EPB41L2 (Erythrocyte membrane protein band 4.1 like 2) in Sus scrofa

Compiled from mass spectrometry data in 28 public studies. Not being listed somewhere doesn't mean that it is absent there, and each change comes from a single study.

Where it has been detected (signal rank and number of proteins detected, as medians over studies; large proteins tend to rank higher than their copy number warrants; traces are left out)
- anterior pituitary cells: no. 160 of 6400 (1 study)
- airway leukocytes: no. 110 of 2400 (1 study)
- longissimus dorsi muscle: no. 200 of 5100 (1 study)
- endometrium: no. 250 of 5100 (1 study)
- lung lower lobe: no. 220 of 3200 (1 study)
- lung upper lobe: no. 230 of 2900 (1 study)
- caudate nucleus: no. 320 of 5100 (1 study)
- lung: no. 290 of 4200 (2 studies, 230 to 350)
- right atrium: no. 380 of 5200 (1 study)
- granulosa cells: no. 330 of 3700 (2 studies, 200 to 450)
- cerebral cortex: no. 380 of 4600 (1 study)
- left atrium: no. 410 of 5200 (1 study)
- right ventricle: no. 500 of 5000 (1 study)
- lung: no. 510 of 4600 (1 study)
- left ventricle: no. 560 of 5000 (1 study)
- pituitary gland: no. 840 of 6400 (1 study)
- small intestine submucosa: no. 420 of 1300 (1 study)
- breast: no. 580 of 2200 (1 study)
- artery: no. 590 of 2100 (1 study)
- glomerulus: no. 490 of 1400 (1 study)
- heart: no. 730 of 2400 (1 study)
- skeletal muscle: no. 480 of 780 (1 study)
- pancreas: no. 1800 of 6500 (2 studies, 1600 to 2000)
- liver: no. 1800 of 5600 (1 study)
- proximal colon: no. 1500 of 3500 (1 study)
- heart left ventricle: no. 1500 of 3500 (1 study)
- peripheral blood mononuclear cells: no. 1400 of 2800 (1 study)
- vocal fold: no. 1000 of 1600 (1 study)
- skeletal muscle: no. 1600 of 3000 (1 study)
- kidney: no. 2100 of 3300 (1 study)
- distal colon: no. 2100 of 3200 (1 study)
- pancreatic ductal organoids: no. 3500 of 8300 (1 study)
- cecum: no. 2300 of 3500 (1 study)

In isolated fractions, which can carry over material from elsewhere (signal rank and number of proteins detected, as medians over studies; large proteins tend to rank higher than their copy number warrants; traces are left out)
- gastric parietal cells, tubulovesicles: no. 200 of 2400 (1 study)
- gastric parietal cells, stimulation-associated vesicles: no. 250 of 2400 (1 study)
- artery, decellularized extracellular matrix: no. 360 of 2400 (1 study)

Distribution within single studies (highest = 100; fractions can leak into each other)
- proximal colon 100, distal colon 89, jejunum 54

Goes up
- PEDV infection vs uninfected control [jejunum of 7-day-old piglets]: 1.6× (n=7)

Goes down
- 6 months vs 0 months old, large-body Lijiang pigs [longissimus dorsi muscle of large-body Lijiang pigs]: 2.2× (n=3)
- 6 months vs 0 months old, small-body Lijiang pigs [longissimus dorsi muscle of small-body Lijiang pigs]: 2.2× (n=3)

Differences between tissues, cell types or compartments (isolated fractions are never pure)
- jejunum vs proximal colon [gastrointestinal mucus of adult pig]: 1.8× lower (n=3)